Large ribosomal subunit protein mL41 (mrpl41), Danio rerio

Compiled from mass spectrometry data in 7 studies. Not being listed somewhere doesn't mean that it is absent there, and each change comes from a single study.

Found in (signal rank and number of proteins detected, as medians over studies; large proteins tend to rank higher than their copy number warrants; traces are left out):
* larval trunk  #1900 of 5700 (1 study)
* ventricle  #2100 of 5000 (1 study)
* PAC2 cells  #2400 of 6400 (1 study)
* atrium  #2800 of 5300 (1 study)
* liver  #3000 of 5200 (1 study)
* embryo  #3800 of 5700 (2 studies, 2600 to 5000)
* larva  #4100 of 6000 (1 study)

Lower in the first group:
* zebrafish PAC2 embryonic cell line cultured cells | day 28 (late stationary phase) vs day 4 (early exponential phase) | 1.6x (n=3)